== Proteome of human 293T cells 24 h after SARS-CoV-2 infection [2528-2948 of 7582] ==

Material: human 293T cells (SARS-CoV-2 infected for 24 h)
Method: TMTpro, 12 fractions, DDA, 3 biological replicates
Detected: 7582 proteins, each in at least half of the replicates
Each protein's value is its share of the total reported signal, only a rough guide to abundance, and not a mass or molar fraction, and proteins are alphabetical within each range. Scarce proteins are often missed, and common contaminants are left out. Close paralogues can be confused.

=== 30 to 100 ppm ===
gene	description	matched_species
ABAT	4-aminobutyrate aminotransferase, mitochondrial	Homo sapiens
ABCF3	ATP-binding cassette sub-family F member 3	Homo sapiens
ABHD14B	Putative protein-lysine deacylase ABHD14B	Homo sapiens
ABRAXAS2	BRISC complex subunit Abraxas 2	Homo sapiens
ABT1	Activator of basal transcription 1	Homo sapiens
ACSS3	Acyl-CoA synthetase short-chain family member 3, mitochondrial	Homo sapiens
ADAM10	Disintegrin and metalloproteinase domain-containing protein 10	Homo sapiens
ADISSP	Adipose-secreted signaling protein	Homo sapiens
ADPGK	ADP-dependent glucokinase	Homo sapiens
AFG2A	ATPase family gene 2 protein homolog A	Homo sapiens
AGR2	Anterior gradient protein 2 homolog	Homo sapiens
ANKHD1	Ankyrin repeat and KH domain-containing protein 1	Homo sapiens
ANO6	Anoctamin-6	Homo sapiens
AP3M1	AP-3 complex subunit mu-1	Homo sapiens
AP3S1	AP-3 complex subunit sigma-1	Homo sapiens
ARFIP2	Arfaptin-2	Homo sapiens
ARID3B	AT-rich interactive domain-containing protein 3B	Homo sapiens
ARL2	ADP-ribosylation factor-like protein 2	Homo sapiens
ARPC5L	Actin-related protein 2/3 complex subunit 5-like protein	Homo sapiens
AS3MT	Arsenite methyltransferase	Homo sapiens
ASGR2	Asialoglycoprotein receptor 2	Homo sapiens
ASL	Argininosuccinate lyase	Homo sapiens
ATP2B2	Plasma membrane calcium-transporting ATPase 2	Homo sapiens
ATP2C1	Calcium-transporting ATPase type 2C member 1	Homo sapiens
ATP5MF	ATP synthase F(0) complex subunit f, mitochondrial	Homo sapiens
ATP6V1D	V-type proton ATPase subunit D	Homo sapiens
ATRX	Transcriptional regulator ATRX	Homo sapiens
AURKA	Aurora kinase A	Homo sapiens
AURKB	Aurora kinase B	Homo sapiens
BIRC6	Dual E2 ubiquitin-conjugating enzyme/E3 ubiquitin-protein ligase BIRC6	Homo sapiens
BLVRB	Flavin reductase (NADPH)	Homo sapiens
BOLA3	BolA-like protein 3	Homo sapiens
BPNT2	Golgi-resident adenosine 3',5'-bisphosphate 3'-phosphatase	Homo sapiens
BROX	BRO1 domain-containing protein BROX	Homo sapiens
BTAF1	TATA-binding protein-associated factor 172	Homo sapiens
C1D	Nuclear nucleic acid-binding protein C1D	Homo sapiens
C9orf78	Splicing factor C9orf78	Homo sapiens
CARS2	Probable cysteine--tRNA ligase, mitochondrial	Homo sapiens
CCDC22	Coiled-coil domain-containing protein 22	Homo sapiens
CCDC43	Coiled-coil domain-containing protein 43	Homo sapiens
CCDC50	Coiled-coil domain-containing protein 50	Homo sapiens
CCNT1	Cyclin-T1	Homo sapiens
CD151	CD151 antigen	Homo sapiens
CD276	CD276 antigen	Homo sapiens
CD2BP2	CD2 antigen cytoplasmic tail-binding protein 2	Homo sapiens
CD46	Membrane cofactor protein	Homo sapiens
CD81	CD81 antigen	Homo sapiens
CD9	CD9 antigen	Homo sapiens
CDC16	Cell division cycle protein 16 homolog	Homo sapiens
CDK12	Cyclin-dependent kinase 12	Homo sapiens
CDK5RAP3	CDK5 regulatory subunit-associated protein 3	Homo sapiens
CENPB	Major centromere autoantigen B	Homo sapiens
CEP350	Centrosome-associated protein 350	Homo sapiens
CFAP298	Cilia- and flagella-associated protein 298	Homo sapiens
CFDP1	Craniofacial development protein 1	Homo sapiens
CHAF1B	Chromatin assembly factor 1 subunit B	Homo sapiens
CHMP2A	Charged multivesicular body protein 2a	Homo sapiens
CHUK	Inhibitor of nuclear factor kappa-B kinase subunit alpha	Homo sapiens
CIP2A	Protein CIP2A	Homo sapiens
CIZ1	Cip1-interacting zinc finger protein	Homo sapiens
CNNM3	Metal transporter CNNM3	Homo sapiens
CNOT3	CCR4-NOT transcription complex subunit 3	Homo sapiens
COA6	Cytochrome c oxidase assembly factor 6 homolog	Homo sapiens
COASY	Bifunctional coenzyme A synthase	Homo sapiens
COG2	Conserved oligomeric Golgi complex subunit 2	Homo sapiens
COG4	Conserved oligomeric Golgi complex subunit 4	Homo sapiens
COPS7B	COP9 signalosome complex subunit 7b	Homo sapiens
COQ9	Ubiquinone biosynthesis protein COQ9, mitochondrial	Homo sapiens
CPSF4	Cleavage and polyadenylation specificity factor subunit 4	Homo sapiens
CSTF1	Cleavage stimulation factor subunit 1	Homo sapiens
CTBP1	C-terminal-binding protein 1	Homo sapiens
CTBP2	C-terminal-binding protein 2	Homo sapiens
CTH	Cystathionine gamma-lyase	Homo sapiens
CYB5A	Cytochrome b5	Homo sapiens
CYB5R1	NADH-cytochrome b5 reductase 1	Homo sapiens
CYP20A1	Cytochrome P450 20A1	Homo sapiens
DAG1	Dystroglycan 1	Homo sapiens
DCK	Deoxycytidine kinase	Homo sapiens
DCPS	m7GpppX diphosphatase	Homo sapiens
DDAH2	Putative hydrolase DDAH2	Homo sapiens
DDRGK1	DDRGK domain-containing protein 1	Homo sapiens
DHTKD1	2-oxoadipate dehydrogenase complex component E1	Homo sapiens
DIP2B	Disco-interacting protein 2 homolog B	Homo sapiens
DLGAP5	Disks large-associated protein 5	Homo sapiens
DNAAF10	Dynein axonemal assembly factor 10	Homo sapiens
DNAJC21	DnaJ homolog subfamily C member 21	Homo sapiens
DNPEP	Aspartyl aminopeptidase	Homo sapiens
DPP9	Dipeptidyl peptidase 9	Homo sapiens
DUSP3	Dual specificity protein phosphatase 3	Homo sapiens
DYNC1LI2	Cytoplasmic dynein 1 light intermediate chain 2	Homo sapiens
ECD	Protein ecdysoneless homolog	Homo sapiens
ECE1	Endothelin-converting enzyme 1	Homo sapiens
EFL1	Elongation factor-like GTPase 1	Homo sapiens
EHMT2	Histone-lysine N-methyltransferase EHMT2	Homo sapiens
EIF4A2	Eukaryotic initiation factor 4A-II	Homo sapiens
EMC7	Endoplasmic reticulum membrane protein complex subunit 7	Homo sapiens
EPS15	Epidermal growth factor receptor substrate 15	Homo sapiens
ERCC2	General transcription and DNA repair factor IIH helicase subunit XPD	Homo sapiens
ERMP1	Endoplasmic reticulum metallopeptidase 1	Homo sapiens
EXOC1	Exocyst complex component 1	Homo sapiens
EXOC2	Exocyst complex component 2	Homo sapiens
EXOC8	Exocyst complex component 8	Homo sapiens
EXOSC1	Exosome complex component CSL4	Homo sapiens
EXOSC3	Exosome complex component RRP40	Homo sapiens
EXOSC8	Exosome complex component RRP43	Homo sapiens
F11R	Junctional adhesion molecule A	Homo sapiens
FIBP	Acidic fibroblast growth factor intracellular-binding protein	Homo sapiens
FSAF1	40S small subunit processome assembly factor 1	Homo sapiens
FTH1	Ferritin heavy chain	Homo sapiens
FXN	Frataxin, mitochondrial	Homo sapiens
GABARAP	Gamma-aminobutyric acid receptor-associated protein	Homo sapiens
GABPA	GA-binding protein alpha chain	Homo sapiens
GALNT1	Polypeptide N-acetylgalactosaminyltransferase 1	Homo sapiens
GCAT	2-amino-3-ketobutyrate coenzyme A ligase, mitochondrial	Homo sapiens
GET3	ATPase GET3	Homo sapiens
GINS1	DNA replication complex GINS protein PSF1	Homo sapiens
GLRX5	Glutaredoxin-related protein 5, mitochondrial	Homo sapiens
GM2A	Ganglioside GM2 activator	Homo sapiens
GNB2	Guanine nucleotide-binding protein G(I)/G(S)/G(T) subunit beta-2	Homo sapiens
GOLIM4	Golgi integral membrane protein 4	Homo sapiens
GOPC	Golgi-associated PDZ and coiled-coil motif-containing protein	Homo sapiens
GPHN	Gephyrin	Homo sapiens
GTPBP10	GTP-binding protein 10	Homo sapiens
GXYLT1	Glucoside xylosyltransferase 1	Homo sapiens
H2AC21	Histone H2A type 2-B	Homo sapiens
H2AC6	Histone H2A type 1-C	Homo sapiens
HACD2	Very-long-chain (3R)-3-hydroxyacyl-CoA dehydratase 2	Homo sapiens
HAGH	Hydroxyacylglutathione hydrolase, mitochondrial	Homo sapiens
HAX1	HCLS1-associated protein X-1	Homo sapiens
HEBP2	Heme-binding protein 2	Homo sapiens
HIBADH	3-hydroxyisobutyrate dehydrogenase, mitochondrial	Homo sapiens
HINT2	Adenosine 5'-monophosphoramidase HINT2	Homo sapiens
HIP1R	Huntingtin-interacting protein 1-related protein	Homo sapiens
HLA-C	HLA class I histocompatibility antigen, C alpha chain	Homo sapiens
HMGN5	High mobility group nucleosome-binding domain-containing protein 5	Homo sapiens
HS2ST1	Heparan sulfate 2-O-sulfotransferase 1	Homo sapiens
HSPA13	Heat shock 70 kDa protein 13	Homo sapiens
HSPA2	Heat shock-related 70 kDa protein 2	Homo sapiens
IBA57	Iron-sulfur cluster assembly factor IBA57, mitochondrial	Homo sapiens
IMP4	U3 small nucleolar ribonucleoprotein protein IMP4	Homo sapiens
INA	Alpha-internexin	Homo sapiens
INTS13	Integrator complex subunit 13	Homo sapiens
IPO8	Importin-8	Homo sapiens
ISG20L2	Interferon-stimulated 20 kDa exonuclease-like 2	Homo sapiens
ITGAV	Integrin alpha-V	Homo sapiens
KAT7	Histone acetyltransferase KAT7	Homo sapiens
KGD4	Alpha-ketoglutarate dehydrogenase component 4	Homo sapiens
KIAA2013	Uncharacterized protein KIAA2013	Homo sapiens
KIDINS220	Kinase D-interacting substrate of 220 kDa	Homo sapiens
KIF14	Kinesin-like protein KIF14	Homo sapiens
KIF15	Kinesin-like protein KIF15	Homo sapiens
KIN	DNA/RNA-binding protein KIN17	Homo sapiens
KLC2	Kinesin light chain 2	Homo sapiens
KLC4	Kinesin light chain 4	Homo sapiens
KMT2D	Histone-lysine N-methyltransferase 2D	Homo sapiens
KPNA4	Importin subunit alpha-3	Homo sapiens
L1RE1	LINE-1 retrotransposable element ORF1 protein	Homo sapiens
L2HGDH	L-2-hydroxyglutarate dehydrogenase, mitochondrial	Homo sapiens
LAMP1	Lysosome-associated membrane glycoprotein 1	Homo sapiens
LAMTOR1	Ragulator complex protein LAMTOR1	Homo sapiens
LARP7	La-related protein 7	Homo sapiens
LEO1	RNA polymerase-associated protein LEO1	Homo sapiens
LIPA	Lysosomal acid lipase/cholesteryl ester hydrolase	Homo sapiens
LLGL1	Lethal(2) giant larvae protein homolog 1	Homo sapiens
LLPH	Protein LLP homolog	Homo sapiens
LMF2	Lipase maturation factor 2	Homo sapiens
LSM14B	Protein LSM14 homolog B	Homo sapiens
LSM7	U6 snRNA-associated Sm-like protein LSm7	Homo sapiens
LUC7L	Putative RNA-binding protein Luc7-like 1	Homo sapiens
M	Membrane protein	Severe acute respiratory syndrome coronavirus 2
M6PR	Cation-dependent mannose-6-phosphate receptor	Homo sapiens
MACO1	Macoilin	Homo sapiens
MAEA	E3 ubiquitin-protein transferase MAEA	Homo sapiens
MAN2B1	Lysosomal alpha-mannosidase	Homo sapiens
MAP4K4	Mitogen-activated protein kinase kinase kinase kinase 4	Homo sapiens
MAPK3	Mitogen-activated protein kinase 3	Homo sapiens
MARK2	Serine/threonine-protein kinase MARK2	Homo sapiens
MCCC1	Methylcrotonoyl-CoA carboxylase subunit alpha, mitochondrial	Homo sapiens
MCU	Calcium uniporter protein, mitochondrial	Homo sapiens
MECP2	Methyl-CpG-binding protein 2	Homo sapiens
MED23	Mediator of RNA polymerase II transcription subunit 23	Homo sapiens
METTL14	N(6)-adenosine-methyltransferase non-catalytic subunit METTL14	Homo sapiens
MFF	Mitochondrial fission factor	Homo sapiens
MGAT1	Alpha-1,3-mannosyl-glycoprotein 2-beta-N-acetylglucosaminyltransferase	Homo sapiens
MGME1	Mitochondrial genome maintenance exonuclease 1	Homo sapiens
MMTAG2	Multiple myeloma tumor-associated protein 2	Homo sapiens
MORC2	ATPase MORC2	Homo sapiens
MPHOSPH6	M-phase phosphoprotein 6	Homo sapiens
MPHOSPH8	M-phase phosphoprotein 8	Homo sapiens
MRI1	Methylthioribose-1-phosphate isomerase	Homo sapiens
MRPL16	Large ribosomal subunit protein uL16m	Homo sapiens
MRPL17	Large ribosomal subunit protein bL17m	Homo sapiens
MRPL2	Large ribosomal subunit protein uL2m	Homo sapiens
MRPL32	Large ribosomal subunit protein bL32m	Homo sapiens
MRPL41	Large ribosomal subunit protein mL41	Homo sapiens
MRPL47	Large ribosomal subunit protein uL29m	Homo sapiens
MRPL53	Large ribosomal subunit protein mL53	Homo sapiens
MRPL57	Large ribosomal subunit protein mL63	Homo sapiens
MRPS12	Small ribosomal subunit protein uS12m	Homo sapiens
MRPS17	Small ribosomal subunit protein uS17m	Homo sapiens
MRPS25	Small ribosomal subunit protein mS25	Homo sapiens
MSI1	RNA-binding protein Musashi homolog 1	Homo sapiens
MSI2	RNA-binding protein Musashi homolog 2	Homo sapiens
MSTO1	Protein misato homolog 1	Homo sapiens
MTHFS	5-formyltetrahydrofolate cyclo-ligase	Homo sapiens
MTIF2	Translation initiation factor IF-2, mitochondrial	Homo sapiens
MTPN	Myotrophin	Homo sapiens
MTX3	Metaxin-3	Homo sapiens
MVD	Diphosphomevalonate decarboxylase	Homo sapiens
NAA25	N-alpha-acetyltransferase 25, NatB auxiliary subunit	Homo sapiens
NCAPG2	Condensin-2 complex subunit G2	Homo sapiens
NCBP3	Nuclear cap-binding protein subunit 3	Homo sapiens
NCEH1	Neutral cholesterol ester hydrolase 1	Homo sapiens
NCSTN	Nicastrin	Homo sapiens
NDRG3	Protein NDRG3	Homo sapiens
NDUFA11	NADH dehydrogenase [ubiquinone] 1 alpha subcomplex subunit 11	Homo sapiens
NDUFA13	NADH dehydrogenase [ubiquinone] 1 alpha subcomplex subunit 13	Homo sapiens
NDUFB10	NADH dehydrogenase [ubiquinone] 1 beta subcomplex subunit 10	Homo sapiens
NDUFB11	NADH dehydrogenase [ubiquinone] 1 beta subcomplex subunit 11, mitochondrial	Homo sapiens
NDUFS5	NADH dehydrogenase [ubiquinone] iron-sulfur protein 5	Homo sapiens
NELFB	Negative elongation factor B	Homo sapiens
NENF	Neudesin	Homo sapiens
NEU1	Sialidase-1	Homo sapiens
NFU1	NFU1 iron-sulfur cluster scaffold homolog, mitochondrial	Homo sapiens
NFXL1	NF-X1-type zinc finger protein NFXL1	Homo sapiens
NKTR	NK-tumor recognition protein	Homo sapiens
NOM1	Nucleolar MIF4G domain-containing protein 1	Homo sapiens
NOP53	Ribosome biogenesis protein NOP53	Homo sapiens
NPTN	Neuroplastin	Homo sapiens
NT5C3A	Cytosolic 5'-nucleotidase 3A	Homo sapiens
NUCB2	Nucleobindin-2	Homo sapiens
NUDCD1	NudC domain-containing protein 1	Homo sapiens
NUDCD3	NudC domain-containing protein 3	Homo sapiens
NUDT9	ADP-ribose pyrophosphatase, mitochondrial	Homo sapiens
NXN	Nucleoredoxin	Homo sapiens
OGFOD1	Prolyl 3-hydroxylase OGFOD1	Homo sapiens
OGFR	Opioid growth factor receptor	Homo sapiens
ORC4	Origin recognition complex subunit 4	Homo sapiens
OSBPL11	Oxysterol-binding protein-related protein 11	Homo sapiens
P4HA2	Prolyl 4-hydroxylase subunit alpha-2	Homo sapiens
PACSIN3	Protein kinase C and casein kinase substrate in neurons protein 3	Homo sapiens
PAFAH1B2	Platelet-activating factor acetylhydrolase IB subunit alpha2	Homo sapiens
PAK4	Serine/threonine-protein kinase PAK 4	Homo sapiens
PARN	Poly(A)-specific ribonuclease PARN	Homo sapiens
PCNT	Pericentrin	Homo sapiens
PCYT2	Ethanolamine-phosphate cytidylyltransferase	Homo sapiens
PDIA5	Protein disulfide-isomerase A5	Homo sapiens
PDK3	[Pyruvate dehydrogenase (acetyl-transferring)] kinase isozyme 3, mitochondrial	Homo sapiens
PDLIM7	PDZ and LIM domain protein 7	Homo sapiens
PDPK1	3-phosphoinositide-dependent protein kinase 1	Homo sapiens
PDXDC1	Pyridoxal-dependent decarboxylase domain-containing protein 1	Homo sapiens
PDZK1	Na(+)/H(+) exchange regulatory cofactor NHE-RF3	Homo sapiens
PELO	Protein pelota homolog	Homo sapiens
PFDN4	Prefoldin subunit 4	Homo sapiens
PI4K2A	Phosphatidylinositol 4-kinase type 2-alpha	Homo sapiens
PI4KA	Phosphatidylinositol 4-kinase alpha	Homo sapiens
PIH1D1	PIH1 domain-containing protein 1	Homo sapiens
PINX1	PIN2/TERF1-interacting telomerase inhibitor 1	Homo sapiens
PIP5K1A	Phosphatidylinositol 4-phosphate 5-kinase type-1 alpha	Homo sapiens
PLPBP	Pyridoxal phosphate homeostasis protein	Homo sapiens
PLS1	Plastin-1	Homo sapiens
PML	Protein PML	Homo sapiens
POGLUT2	Protein O-glucosyltransferase 2	Homo sapiens
POGLUT3	Protein O-glucosyltransferase 3	Homo sapiens
POLD2	DNA polymerase delta subunit 2	Homo sapiens
POLD3	DNA polymerase delta subunit 3	Homo sapiens
POLR1C	DNA-directed RNA polymerases I and III subunit RPAC1	Homo sapiens
POLR1F	DNA-directed RNA polymerase I subunit RPA43	Homo sapiens
POLR1G	DNA-directed RNA polymerase I subunit RPA34	Homo sapiens
POLR2K	DNA-directed RNA polymerases I, II, and III subunit RPABC4	Homo sapiens
POLR2L	DNA-directed RNA polymerases I, II, and III subunit RPABC5	Homo sapiens
PON2	Serum paraoxonase/arylesterase 2	Homo sapiens
PPIE	Peptidyl-prolyl cis-trans isomerase E	Homo sapiens
PPIL2	RING-type E3 ubiquitin-protein ligase PPIL2	Homo sapiens
PPP1R8	Nuclear inhibitor of protein phosphatase 1	Homo sapiens
PPP4R3A	Serine/threonine-protein phosphatase 4 regulatory subunit 3A	Homo sapiens
PPT2	Lysosomal thioesterase PPT2	Homo sapiens
PQBP1	Polyglutamine-binding protein 1	Homo sapiens
PRDM2	PR domain zinc finger protein 2	Homo sapiens
PSMD9	26S proteasome non-ATPase regulatory subunit 9	Homo sapiens
PSMG1	Proteasome assembly chaperone 1	Homo sapiens
PTBP3	Polypyrimidine tract-binding protein 3	Homo sapiens
PTCD1	Pentatricopeptide repeat-containing protein 1, mitochondrial	Homo sapiens
PTGFRN	Prostaglandin F2 receptor negative regulator	Homo sapiens
PTGR1	Prostaglandin reductase 1	Homo sapiens
PTPN23	Tyrosine-protein phosphatase non-receptor type 23	Homo sapiens
PVR	Poliovirus receptor	Homo sapiens
QSOX2	Sulfhydryl oxidase 2	Homo sapiens
QTRT2	Queuine tRNA-ribosyltransferase accessory subunit 2	Homo sapiens
RAB4A	Ras-related protein Rab-4A	Homo sapiens
RAB6A	Ras-related protein Rab-6A	Homo sapiens
RABGGTA	Geranylgeranyl transferase type-2 subunit alpha	Homo sapiens
RAD18	E3 ubiquitin-protein ligase RAD18	Homo sapiens
RAD23A	UV excision repair protein RAD23 homolog A	Homo sapiens
RALB	Ras-related protein Ral-B	Homo sapiens
RANBP3	Ran-binding protein 3	Homo sapiens
RBIS	Ribosomal biogenesis factor	Homo sapiens
RBM12B	RNA-binding protein 12B	Homo sapiens
RBMS1	RNA-binding motif, single-stranded-interacting protein 1	Homo sapiens
RBPJ	Recombining binding protein suppressor of hairless	Homo sapiens
RBX1	E3 ubiquitin-protein ligase RBX1	Homo sapiens
RDH13	Retinol dehydrogenase 13	Homo sapiens
RDH14	Retinol dehydrogenase 14	Homo sapiens
REPS1	RalBP1-associated Eps domain-containing protein 1	Homo sapiens
REXO2	Oligoribonuclease, mitochondrial	Homo sapiens
RIC8A	Chaperone Ric-8A	Homo sapiens
RNASEH2A	Ribonuclease H2 subunit A	Homo sapiens
RNASEH2B	Ribonuclease H2 subunit B	Homo sapiens
RP2	Protein XRP2	Homo sapiens
RPS27	Small ribosomal subunit protein eS27	Homo sapiens
RSL24D1	Probable ribosome biogenesis protein RLP24	Homo sapiens
SAP30	Histone deacetylase complex subunit SAP30	Homo sapiens
SCAF4	SR-related and CTD-associated factor 4	Homo sapiens
SCAMP1	Secretory carrier-associated membrane protein 1	Homo sapiens
SCAMP3	Secretory carrier-associated membrane protein 3	Homo sapiens
SCML2	Sex comb on midleg-like protein 2	Homo sapiens
SCYL1	N-terminal kinase-like protein	Homo sapiens
SCYL2	SCY1-like protein 2	Homo sapiens
SDAD1	Protein SDA1 homolog	Homo sapiens
SEC61B	Protein transport protein Sec61 subunit beta	Homo sapiens
SEL1L	Protein sel-1 homolog 1	Homo sapiens
SELENBP1	Methanethiol oxidase	Homo sapiens
SERF2	Small EDRK-rich factor 2	Homo sapiens
SERPINB1	Leukocyte elastase inhibitor	Homo sapiens
SETD2	Histone-lysine N-methyltransferase SETD2	Homo sapiens
SETD3	Actin-histidine N-methyltransferase	Homo sapiens
SETDB1	Histone-lysine N-methyltransferase SETDB1	Homo sapiens
SIRT1	NAD-dependent protein deacetylase sirtuin-1	Homo sapiens
SLC25A22	Mitochondrial glutamate carrier 1	Homo sapiens
SLC38A2	Sodium-coupled neutral amino acid symporter 2	Homo sapiens
SLC4A2	Anion exchange protein 2	Homo sapiens
SMARCD2	SWI/SNF-related matrix-associated actin-dependent regulator of chromatin subfamily D member 2	Homo sapiens
SNRPE	Small nuclear ribonucleoprotein E	Homo sapiens
SPECC1	Cytospin-B	Homo sapiens
SQSTM1	Sequestosome-1	Homo sapiens
SRSF2	Serine/arginine-rich splicing factor 2	Homo sapiens
STAM	Signal transducing adapter molecule 1	Homo sapiens
STIM1	Stromal interaction molecule 1	Homo sapiens
STK24	Serine/threonine-protein kinase 24	Homo sapiens
STRN	Striatin	Homo sapiens
STRN3	Striatin-3	Homo sapiens
STX4	Syntaxin-4	Homo sapiens
STX5	Syntaxin-5	Homo sapiens
SUGP1	SURP and G-patch domain-containing protein 1	Homo sapiens
SUMO2	Small ubiquitin-related modifier 2	Homo sapiens
SUN1	SUN domain-containing protein 1	Homo sapiens
SWAP70	Switch-associated protein 70	Homo sapiens
SYNJ2BP	Synaptojanin-2-binding protein	Homo sapiens
SZRD1	SUZ RNA-binding domain-containing	Homo sapiens
TCEAL4	Transcription elongation factor A protein-like 4	Homo sapiens
TERF2IP	Telomeric repeat-binding factor 2-interacting protein 1	Homo sapiens
TEX264	Testis-expressed protein 264	Homo sapiens
TGM2	Protein-glutamine gamma-glutamyltransferase 2	Homo sapiens
TGOLN2	Trans-Golgi network integral membrane protein 2	Homo sapiens
THOC6	THO complex subunit 6	Homo sapiens
THOC7	THO complex subunit 7	Homo sapiens
THYN1	Thymocyte nuclear protein 1	Homo sapiens
TIA1	Cytotoxic granule associated RNA binding protein TIA1	Homo sapiens
TIMELESS	Protein timeless homolog	Homo sapiens
TIMMDC1	Complex I assembly factor TIMMDC1, mitochondrial	Homo sapiens
TK1	Thymidine kinase, cytosolic	Homo sapiens
TKFC	Triokinase/FMN cyclase	Homo sapiens
TM9SF1	Transmembrane 9 superfamily member 1	Homo sapiens
TMEM165	Putative divalent cation/proton antiporter TMEM165	Homo sapiens
TMEM201	Transmembrane protein 201	Homo sapiens
TMEM209	Transmembrane protein 209	Homo sapiens
TMEM70	Transmembrane protein 70, mitochondrial	Homo sapiens
TMEM97	Sigma intracellular receptor 2	Homo sapiens
TMX3	Protein disulfide-isomerase TMX3	Homo sapiens
TOE1	Target of EGR1 protein 1	Homo sapiens
TOM1	Target of Myb1 membrane trafficking protein	Homo sapiens
TOMM22	Mitochondrial import receptor subunit TOM22 homolog	Homo sapiens
TOMM7	Mitochondrial import receptor subunit TOM7 homolog	Homo sapiens
TOPBP1	DNA topoisomerase 2-binding protein 1	Homo sapiens
TRABD	TraB domain-containing protein	Homo sapiens
TRAM1	Translocating chain-associated membrane protein 1	Homo sapiens
TRAPPC3	Trafficking protein particle complex subunit 3	Homo sapiens
TTC4	Tetratricopeptide repeat protein 4	Homo sapiens
TTN	Titin	Homo sapiens
TTYH3	Protein tweety homolog 3	Homo sapiens
TUBB2A	Tubulin beta-2A chain	Homo sapiens
TWF2	Twinfilin-2	Homo sapiens
TXNRD2	Thioredoxin reductase 2, mitochondrial	Homo sapiens
UBA52	Ubiquitin-ribosomal protein eL40 fusion protein	Homo sapiens
UBAP2	Ubiquitin-associated protein 2	Homo sapiens
UBE2A	Ubiquitin-conjugating enzyme E2 A	Homo sapiens
UBE3A	Ubiquitin-protein ligase E3A	Homo sapiens
UBE3C	Ubiquitin-protein ligase E3C	Homo sapiens
UBL5	Ubiquitin-like protein 5	Homo sapiens
UBQLN4	Ubiquilin-4	Homo sapiens
UBR7	Putative E3 ubiquitin-protein ligase UBR7	Homo sapiens
UQCRQ	Cytochrome b-c1 complex subunit 8	Homo sapiens
USP15	Ubiquitin carboxyl-terminal hydrolase 15	Homo sapiens
USP36	Ubiquitin carboxyl-terminal hydrolase 36	Homo sapiens
USP47	Ubiquitin carboxyl-terminal hydrolase 47	Homo sapiens
VASP	Vasodilator-stimulated phosphoprotein	Homo sapiens
VPS29	Vacuolar protein sorting-associated protein 29	Homo sapiens
VPS36	Vacuolar protein-sorting-associated protein 36	Homo sapiens
VPS45	Vacuolar protein sorting-associated protein 45	Homo sapiens
VPS4B	Vacuolar protein sorting-associated protein 4B	Homo sapiens
WARS2	Tryptophan--tRNA ligase, mitochondrial	Homo sapiens
WASHC5	WASH complex subunit 5	Homo sapiens
WDR26	WD repeat-containing protein 26	Homo sapiens
WTAP	Pre-mRNA-splicing regulator WTAP	Homo sapiens
XPC	DNA repair protein complementing XP-C cells	Homo sapiens
XPO4	Exportin-4	Homo sapiens
XPO6	Exportin-6	Homo sapiens
YRDC	Threonylcarbamoyl-AMP synthase	Homo sapiens
ZC3H4	Zinc finger CCCH domain-containing protein 4	Homo sapiens
ZC3H8	Zinc finger CCCH domain-containing protein 8	Homo sapiens
ZC3HC1	Zinc finger C3HC-type protein 1	Homo sapiens
ZCCHC8	Zinc finger CCHC domain-containing protein 8	Homo sapiens
ZMYM2	Zinc finger MYM-type protein 2	Homo sapiens
ZMYM3	Zinc finger MYM-type protein 3	Homo sapiens
ZNF280C	Zinc finger protein 280C	Homo sapiens
ZNF281	Zinc finger protein 281	Homo sapiens
ZNF318	Zinc finger protein 318	Homo sapiens
ZNF48	Zinc finger protein 48	Homo sapiens
ZNF787	Zinc finger protein 787	Homo sapiens
ZNF830	Zinc finger protein 830	Homo sapiens
ZRANB2	Zinc finger Ran-binding domain-containing protein 2	Homo sapiens